# acd-3 (Acyl-CoA dehydrogenase family member 11), Neurospora crassa

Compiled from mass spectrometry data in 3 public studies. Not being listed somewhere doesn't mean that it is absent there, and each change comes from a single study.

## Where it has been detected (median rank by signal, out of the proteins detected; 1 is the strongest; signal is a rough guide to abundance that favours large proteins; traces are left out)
* conidia [no. 510 of 3600 (1 study)]
* mycelium [no. 820 of 3600 (1 study)]
* cultured cells [no. 1100 of 3200 (2 studies, 600 to 1600)]